**A0A287RPB1 Glucose-6-phosphate isomerase, Hordeum vulgare**

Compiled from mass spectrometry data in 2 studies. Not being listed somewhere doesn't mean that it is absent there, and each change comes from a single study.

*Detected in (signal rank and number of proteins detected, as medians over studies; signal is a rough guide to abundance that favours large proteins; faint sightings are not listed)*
- root [no. 480 of 1900 (1 study)]
- root tip [no. 850 of 3900 (1 study)]
- shoot [no. 660 of 1800 (1 study)]

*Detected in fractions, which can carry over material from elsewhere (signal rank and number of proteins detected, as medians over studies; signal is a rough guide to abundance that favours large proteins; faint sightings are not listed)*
- root tip, chromosome-depleted fraction [no. 580 of 4200 (1 study)]